Leucine-rich repeat-containing protein 59 (LRRC59), Macaca mulatta

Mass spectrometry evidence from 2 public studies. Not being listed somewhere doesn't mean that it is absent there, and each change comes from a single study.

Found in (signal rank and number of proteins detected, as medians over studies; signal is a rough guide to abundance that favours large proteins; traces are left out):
stomach  rank 440 of 6600 (1 study)
cecum  rank 620 of 6500 (1 study)
duodenum  rank 670 of 5900 (1 study)
ileocecum  rank 720 of 5300 (1 study)
adrenal gland  rank 890 of 7100 (1 study)
liver  rank 810 of 4900 (1 study)
spleen  rank 1000 of 6400 (1 study)
thyroid gland  rank 970 of 5000 (1 study)
skin of back  rank 1200 of 5300 (1 study)
lung  rank 1400 of 6200 (1 study)
supramarginal gyrus  rank 1500 of 6200 (1 study)
superior temporal gyrus  rank 1600 of 6000 (1 study)
hippocampus  rank 1600 of 5800 (1 study)
aortic arch  rank 1400 of 4800 (1 study)
uterus  rank 1400 of 4800 (1 study)
primary visual cortex  rank 730 of 1200 (1 study)
frontal pole  rank 1700 of 6000 (1 study)
thymus  rank 1800 of 6800 (1 study)
fallopian tube  rank 1900 of 6400 (1 study)
carotid artery  rank 1600 of 4500 (1 study)
kidney  rank 1800 of 5900 (1 study)
femoral artery  rank 1500 of 3500 (1 study)
pituitary gland  rank 2200 of 7200 (1 study)
ovary  rank 1700 of 4400 (1 study)
facial skin  rank 1600 of 3400 (1 study)
femoral vein  rank 2000 of 3300 (1 study)
hypothalamus  rank 3200 of 6100 (1 study)